## Hydrolase (SCO5466), Streptomyces coelicolor

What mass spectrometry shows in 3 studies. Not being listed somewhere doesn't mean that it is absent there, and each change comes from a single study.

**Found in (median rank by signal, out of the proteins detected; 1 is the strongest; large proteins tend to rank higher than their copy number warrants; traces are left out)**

• cultured cells; #1200 of 2000 (3 studies, 160 to 1200)

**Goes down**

• strain 2H1A vs wild type — Streptomyces coelicolor colonies grown on SFM agar — 1.5x (n=3)
• strain 2H1I vs wild type — Streptomyces coelicolor colonies grown on SFM agar — 4.7x (n=3)
• strain 8H1B vs wild type — Streptomyces coelicolor colonies grown on SFM agar — 1.7x (n=3)
• strain 9H1A vs wild type — Streptomyces coelicolor colonies grown on SFM agar — 6.4x (n=3)
• strain 9H1B vs wild type — Streptomyces coelicolor colonies grown on SFM agar — 2x (n=3)